Targeted polar metabolites in surface-seawater particles from station 5 off Hawai'i Island, HILIC positive mode

Plankton and other particles from 5 m seawater were caught on 0.2 µm filters at station 5, away from the lava entry, during the July 2018 Kīlauea eruption. A panel of known polar metabolites was measured by hydrophilic-interaction LC-MS in positive mode. The material is a mixed microbial community, so each compound is the sum over many organisms.

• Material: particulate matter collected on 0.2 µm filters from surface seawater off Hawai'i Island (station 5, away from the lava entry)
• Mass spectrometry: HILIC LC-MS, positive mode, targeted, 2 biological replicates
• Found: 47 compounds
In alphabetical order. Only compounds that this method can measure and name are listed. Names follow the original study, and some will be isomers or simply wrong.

4-Hydroxyisoleucine; Adenine; Adenosine; Arginine; Arsenobetaine; Asparagine; Aspartic acid; beta-Alanine; Betaine; Betonicine; CAR 2:0; CAR 3:0; CAR 4:0; Carnitine; Choline.
Creatine; Cystathionine; Cytidine; Cytosine; Deoxyadenosine; Dimethylsulfoniopropionate; Ectoine; Glucosylglycerol; Glutamic acid; Glutamine; Glycerophosphocholine; Glycine; Guanine; Guanosine; Homarine.
Hydroxyectoine; Hypotaurine; Leucine or Isoleucine; Lysine; Methionine; Ophthalmic acid; Proline; Pyroglutamic acid; S-Adenosylhomocysteine; S-Adenosylmethionine; Sarcosine; Stachydrine; trans-4-Hydroxyproline: found in 1 of 2; Trigonelline; Trimethylamine N-oxide.
Turicine; Tyrosine.

Many compounds in the panel are compatible solutes typical of marine microbes: glycine betaine, DMSP, ectoine, homarine, trigonelline and glucosylglycerol. Their levels reflect both how much biomass was on the filter and which organisms dominated.